Title: CG5316, Aprataxin-like protein in Drosophila melanogaster [Q8MSG8]

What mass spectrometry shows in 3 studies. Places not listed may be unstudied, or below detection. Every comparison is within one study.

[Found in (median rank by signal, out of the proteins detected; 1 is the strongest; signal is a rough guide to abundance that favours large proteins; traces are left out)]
• testis: #3800 of 5700 (1 study)
• prepupa: #4200 of 6900 (1 study)

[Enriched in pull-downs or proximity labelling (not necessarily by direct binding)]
• poly(A:U) vs poly(U), in nucleic acid affinity pull-downs from lysates of Drosophila melanogaster S2 cells: 4x (n=3)